**pccb, Propionyl-CoA carboxylase subunit beta in Xenopus tropicalis**

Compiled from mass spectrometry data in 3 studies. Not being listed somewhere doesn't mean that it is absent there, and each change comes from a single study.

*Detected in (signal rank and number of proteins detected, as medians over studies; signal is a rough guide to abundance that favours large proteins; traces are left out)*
embryo; rank 250 of 1900 (1 study)
toe tip; rank 1000 of 2300 (1 study)
toe tip with claw; rank 1100 of 2100 (1 study)
back skin; rank 1200 of 2100 (1 study)

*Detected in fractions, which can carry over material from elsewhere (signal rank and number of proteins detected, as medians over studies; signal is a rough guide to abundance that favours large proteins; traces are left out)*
skin, stratum corneum; rank 360 of 1200 (1 study)